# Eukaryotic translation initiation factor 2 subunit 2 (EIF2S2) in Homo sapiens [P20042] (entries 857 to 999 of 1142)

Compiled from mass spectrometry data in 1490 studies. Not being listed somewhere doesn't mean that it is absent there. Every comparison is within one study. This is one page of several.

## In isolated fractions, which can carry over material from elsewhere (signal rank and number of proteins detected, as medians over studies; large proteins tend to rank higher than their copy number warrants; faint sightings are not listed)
• HCT116 cells, cytoplasm | #450 of 3000 (2 studies, 380 to 520)
• 16HBE14o- cells, microvesicles | #520 of 3800 (1 study)
• dermal fibroblasts, extracellular matrix | #320 of 1400 (1 study)
• H1299 cells, nuclear inclusions | #520 of 3300 (1 study)
• NGP cells, plasma membrane | #670 of 5500 (1 study)
• HCT116 cells, nucleus | #470 of 2700 (3 studies, 350 to 690)
• HS-5 cells, culture medium | #400 of 1900 (1 study)
• HEK293F cells, microsomes | #550 of 3500 (1 study)
• RPE1 cells, chromatin | #630 of 4600 (1 study)
• 16HBE14o- cells, microvesicles (Homo sapiens with Mycobacteroides abscessus) | #630 of 4500 (1 study)
• virions (Zaire ebolavirus with Homo sapiens) | #540 of 3300 (1 study)
• MEG-01 cells, secretome | #460 of 2300 (1 study)
• MIA PaCa-2 cells, membranes | #460 of 2300 (1 study)
• pancreatic stellate cells, culture medium | #440 of 2100 (1 study)
• HL-60 cells, nucleus | #390 of 1600 (2 studies, 330 to 440)
• U2OS cells, microtubule-enriched residue | #520 of 2800 (1 study)
• HCT116 cells, membranes | #540 of 3100 (2 studies, 480 to 610)
• 16HBE14o- cells, extracellular vesicles | #340 of 1200 (1 study)
• iPSC-derived astrocytes, culture medium | #560 of 3100 (1 study)
• KU812 cells, RNA-binding proteome | #380 of 1400 (1 study)
• KG-1a cells, SMA-resistant membranes | #530 of 2700 (1 study)
• HEK293 cells, chromatin | #700 of 4500 (1 study)
• HEK293 cells, cytosol | #620 of 3500 (1 study)
• SiHa cells, cytoplasm | #480 of 2200 (1 study)
• fibroblasts, nucleus | #860 of 6600 (1 study)
• Expi293F cells, extracellular vesicles | #560 of 2900 (1 study)
• WI-26 fibroblasts, culture medium | #470 of 2000 (1 study)
• fibroblasts, nucleus (Homo sapiens with Murine respirovirus) | #870 of 6600 (1 study)
• HEK293 cells, nucleoplasm | #660 of 3700 (2 studies, 360 to 950)
• pancreatic ductal adenocarcinoma cells, secretome | #610 of 3100 (1 study)
• MIA PaCa-2 cells, culture medium | #570 of 2600 (2 studies, 510 to 630)
• HEK293F cells, cytoplasm | #850 of 5700 (1 study)
• brain microvascular endothelial cells, extracellular vesicles | #610 of 2900 (1 study)
• engineered vascular tissue, soluble extract | #1000 of 8100 (1 study)
• PC-3 cells, extracellular vesicles | #690 of 3600 (1 study)
• HEK293 cells, culture medium | #580 of 2500 (1 study)
• Jurkat cells, extracellular vesicles | #740 of 4100 (2 studies, 700 to 780)
• iPSC-derived cardiomyocytes, culture medium | #460 of 1500 (1 study)
• PC-3 cells, membranes | #800 of 4600 (1 study)
• Jurkat cells, nucleus | #520 of 1900 (1 study)
• MCF-7 cells, extracellular vesicles | #580 of 2400 (2 studies, 370 to 780)
• AMO-1 cells, cell surface | #610 of 2600 (1 study)
• KOPN-8 cells, cell surface | #550 of 2100 (1 study)
• MDA-MB-231 cells, nucleus | #820 of 4600 (1 study)
• HEK293T cells, extracellular vesicles | #700 of 3400 (2 studies, 650 to 750)
• umbilical vein endothelial cells, mitochondria (Homo sapiens with Acinetobacter baumannii) | #620 of 2600 (1 study)
• NCI-H358 cells in decellularized lung scaffold, extracellular matrix extract (Homo sapiens with Rattus norvegicus) | #670 of 3000 (1 study)
• HNSCC cell lines, culture medium | #680 of 3000 (1 study)
• trophectoderm stem cells, nanovesicles | #570 of 2100 (1 study)
• HEK293 cells, Sarkosyl-soluble fraction | #740 of 3300 (1 study)
• MDS-L cells, nucleus | #630 of 2400 (1 study)
• NCI-H358 tumoroids, extracellular matrix extract | #650 of 2500 (1 study)
• AC16 cells, extracellular vesicles | #590 of 2000 (1 study)
• C-33 A cells, cytoplasm | #630 of 2300 (1 study)
• SW480 cells, extracellular vesicles | #600 of 2000 (1 study)
• pancreatic cancer cell lines, nucleus | #710 of 2800 (1 study)
• HEK293 cells, polysome fractions 11-20 | #660 of 2300 (1 study)
• foreskin fibroblasts, cytoplasm | #1100 of 5900 (1 study)
• BV-173 cells, cell surface | #710 of 2500 (1 study)
• HIPEC cells, extracellular vesicles (Homo sapiens with Human betaherpesvirus 5) | #680 of 2300 (1 study)
• glioblastoma cells, culture medium | #690 of 2400 (1 study)
• glioblastoma cells, mitochondria-associated membranes | #1200 of 7500 (1 study)
• HEK293 cells, soluble fraction | #960 of 4300 (1 study)
• iPSC-derived astrocytes, extracellular vesicles (Homo sapiens with JC polyomavirus) | #880 of 3600 (1 study)
• iPSC-derived cortical neurons, insoluble fraction | #850 of 3200 (1 study)
• LNCaP cells, extracellular vesicles | #940 of 3800 (1 study)
• MM.1S cells, cell surface | #820 of 2900 (1 study)
• PANC-1 cells, culture medium | #810 of 2800 (1 study)
• rhabdomyosarcoma cells, membranes | #1000 of 4500 (1 study)
• BLaER1 cells, chromatin | #1100 of 4800 (1 study)
• LAPC-4 cells, extracellular vesicles | #1200 of 5600 (1 study)
• ASC52telo cells, extracellular vesicles | #970 of 3700 (1 study)
• iPSC-derived astrocytes, extracellular vesicles | #960 of 3600 (1 study)
• L363 cells, cell surface | #880 of 3000 (1 study)
• A549 cells, early endosomes (Homo sapiens with Influenza A virus) | #1400 of 7400 (1 study)
• MDA-MB-231 cells, membranes | #1100 of 4300 (1 study)
• SU-DHL-5 cells, chromatin | #980 of 3400 (1 study)
• HEK293T cells, microsomes | #1400 of 6400 (1 study)
• NCCIT cells, membranes | #990 of 3400 (1 study)
• kidney organoids, cellular fraction | #1100 of 4100 (1 study)
• neuroblastoma xenograft, plasma membrane | #1200 of 4500 (1 study)
• HEK293 cells, mitochondria | #1700 of 6900 (3 studies, 810 to 1800)
• IMR-90 cells, insoluble fraction | #1800 of 7300 (1 study)
• A549 cells, late endosomes (Homo sapiens with Influenza A virus) | #1900 of 7200 (1 study)

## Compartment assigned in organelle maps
• nucleus (UniProt gives cytoplasm and cytosol) | U2OS cells, THP-1 cells, CFBE41o- cells

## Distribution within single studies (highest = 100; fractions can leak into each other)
• thyroid cancer cells 100, pleura cancer cell lines 83, stomach cancer cell lines 67, haematopoietic and lymphoid cancer cell lines 64, down to endometrium cancer cell lines 41
• hepatic stellate cells 100, liver sinusoidal endothelial cells 98, hepatocytes 36, Kupffer cells 29
• RKO cells 100, HT-29 cells 58, induced pluripotent stem cells 54
• KOPN-8 cells cell surface 100, BEL-1 cells cell surface 43, BV-173 cells cell surface 39, EBV B lymphoblastoid cells cell surface 28, down to SUP-B15 cells cell surface 12
• SU.86.86 cells 100, COR-L24 cells 74, KYSE-270 cells 55, TT cells 49
• fractions of trophectoderm stem cells: nanovesicles 100, whole 96, extracellular vesicles 36
• SW1990 cells 100, MIA PaCa-2 cells 56, AsPC-1 cells 45, PANC-1 cells 36, down to Panc 10.05 cells 23
• GIN28 cells 100, GIN31 cells 97, GIN8 cells 97, astrocytes 46
• PANC-1 cells 100, PANC-1 and stellate cell co-culture 85, pancreatic stellate cells 50
• bone marrow reticulocytes 100, reticulocytes 64, red blood cells 5

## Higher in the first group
• primary B cells isolated from human peripheral blood and cultured; EBV infection (2 days) vs uninfected: 1.5× (n=3)
• primary B cells isolated from human peripheral blood and cultured; EBV infection (4 days) vs uninfected: 1.9× (n=3)
• primary B cells isolated from human peripheral blood and cultured; EBV infection (7 days) vs uninfected: 1.7× (n=3)
• primary B cells isolated from human peripheral blood and cultured; EBV infection (14 days) vs uninfected: 1.5× (n=3)
• primary B cells isolated from human peripheral blood and cultured; EBV infection (28 days) vs uninfected: 1.5× (n=3)
• high-abundance-protein-depleted serum from adult humans; COVID-19 patients vs healthy controls: 1.4× (n=7)
• human bone marrow reticulocytes vs human circulating reticulocytes isolated from peripheral blood; bone marrow (immature) reticulocytes vs circulating reticulocytes: 1.5× (n=4)
• surgically resected breast tissue from patients with triple-negative breast cancer; triple-negative breast tumor vs matched adjacent non-tumor tissue: 1.7× (n=9)
• human BxPC-3 pancreatic ductal adenocarcinoma cells; RS-35d (20 µM, 24 h) vs DMSO vehicle: 1.6× (n=3)
• human Caco-2 cells; TNFa-mix vs untreated: 1.6× (n=6)
• human Calu-3 cells; SARS-CoV-2 infection (24 h) vs mock: 1.4× (n=3)
• primary chronic lymphocytic leukemia B cells from peripheral blood of patients, cultured ex vivo; 48 h after BCR stimulation vs before stimulation: 1.5× (n=6)
• primary chronic lymphocytic leukemia B cells from peripheral blood of patients, cultured ex vivo; 96 h after BCR stimulation vs before stimulation: 1.6× (n=6)
• extracellular vesicles isolated from the interstitium of human colon tissue; colon tumour vs non-tumour mucosa: 2× (n=10)
• colon tissue from colorectal cancer patients; colorectal cancer tumor vs adjacent normal tissue: 1.8× (n=45)
• colorectal cancer patient-derived organoid cells expanded in culture; interferon gamma (600 ng/ml, 48 h) vs DMSO vehicle control: 1.5× (n=3)
• colorectal adenocarcinoma tissue of colorectal cancer patients vs colonic mucosa of colorectal cancer patients; colorectal adenocarcinoma vs matched benign colonic mucosa: 1.7× (n=15)
• urea-soluble insoluble fraction of human HEK293 cells transfected with huntingtin exon 1 constructs; Httex1 72Q-GFP vs GFP alone: 1.6× (n=3)
• immature hepatocytes (day 16 of differentiation) derived from human embryonic stem cells; HNF4A DNA-binding domain deletion vs wild type, at day 16: quantified only in Day 16 DBD mutant (n=4)
• human HT-29 colorectal adenocarcinoma cells; 50 µM mitragynine (24 h) vs DMSO vehicle: 1.6× (n=5)
• human Huh7.5 hepatoma cells transduced with lentivirus; Zika virus infection vs mock, in empty-vector control cells: 1.5× (n=4)
• human Huh7.5 hepatoma cells transduced with lentivirus; dengue virus 2 infection vs mock, in empty-vector control cells: 1.7× (n=5)
• day-12 induced neurons derived from human H9 embryonic stem cells; ATG12 knockout vs wild type: 1.4× (n=3)
• infrarenal abdominal aorta tissue from human adults; aneurysm tissue without thrombus vs control aorta: 1.9× (n=5)
• human Ff-I01 iPSCs differentiated into hepatocyte-like cells in 2D culture; day 4 of differentiation vs day 0 iPSCs: 1.8× (n=2)
• immortalized human KM155C25 skeletal muscle satellite cells; differentiation day 4 (96 h) vs proliferating myoblasts (day -1): 1.3× (n=3)
• fresh-frozen tumour tissue from patients with liver or bile duct cancers; hepatocellular carcinoma vs intrahepatic cholangiocarcinoma on normal liver: 1.7× (n=6)
• liver tissue of hepatocellular carcinoma patients; hepatocellular carcinoma tumor vs matched adjacent non-tumor tissue: 1.5× (n=8)
• formalin-fixed paraffin-embedded liver tissue from patients with hepatocellular carcinoma; lymphocyte-rich hepatocellular carcinoma vs adjacent normal tissue: 1.6× (n=13)
• laser-microdissected cells from FFPE lymph node tissue of a patient with composite lymphoma; classical Hodgkin lymphoma cells vs small lymphocytic lymphoma cells: 2.1× (n=4, technical repeats)
• serum-free culture medium of human MDA-MB-231 breast cancer cells; palbociclib (7 days) vs DMSO: 1.6× (n=3)
• human MDA-MB-435 cells; CPYPP (10 µM, 24 h) vs untreated: 1.6× (n=2)
• human induced pluripotent stem cell-derived retinal pigment epithelium monolayers; 12 h after enzymatic dissociation vs undissociated monolayer: 1.4× (n=3)
• human induced pluripotent stem cell-derived retinal pigment epithelium monolayers; 48 h after enzymatic dissociation vs undissociated monolayer: 1.5× (n=3)
• PMA-differentiated human THP-1 macrophages; LPS + IFNγ (48 h) vs PBS control: 1.9× (n=4)

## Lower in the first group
• human 22Rv1 prostate cancer cells vs human RWPE-1 benign prostate epithelial cells; 22Rv1 prostate cancer cells vs benign RWPE-1 cells, both in MEM: 1.8× (n=3)
• chronically stimulated human primary CD8+ T cells expanded in culture; TWS119 (7 µmol/L) vs DMSO: 2× (n=3)
• 10-week cortical organoids differentiated from human induced pluripotent stem cells vs human induced pluripotent stem cells (UCLiOO017-A-1 line); cortical organoids (IDMA medium) vs undifferentiated iPSCs: 3× (n=3)
• 10-week cortical organoids differentiated from human induced pluripotent stem cells vs human induced pluripotent stem cells (UCLiOO017-A-1 line); cortical organoids (BrainPhys medium) vs undifferentiated iPSCs: 3.8× (n=3)
• conditioned medium of human DiFi colorectal cancer cells; 3D bioreactor vs 2D plate culture, exomeres: 7.1× (n=3)
• embryoid bodies differentiated from human H9 embryonic stem cells vs human H9 embryonic stem cells; embryoid body differentiation vs undifferentiated stem cells: 1.3× (n=3)
• culture medium of human HaCaT keratinocytes; V8 protease (24 h) vs vehicle control: 2.5× (n=5)
• urea-soluble insoluble fraction of human HEK293 cells transfected with huntingtin exon 1 constructs; Httex1 72Q vs Httex1 16Q: 3.2× (n=3)
• human HEK293T cells; cysteine-free medium vs complete medium (24 h): 1.7× (n=4)
• human HEK293T cells; MLN4924 vs DMSO in cysteine-free medium: 2.1× (n=4)
• human induced pluripotent stem cells undergoing hepatogenic differentiation; day 12 of hepatogenic differentiation vs day 0 undifferentiated: 1.9× (n=4)
• human induced pluripotent stem cells undergoing hepatogenic differentiation; day 12 of HC3X differentiation vs day 0 undifferentiated: 2.1× (n=4)
• human induced pluripotent stem cells undergoing hepatogenic differentiation; day 20 of HC3X differentiation vs day 0 undifferentiated: 2.1× (n=4)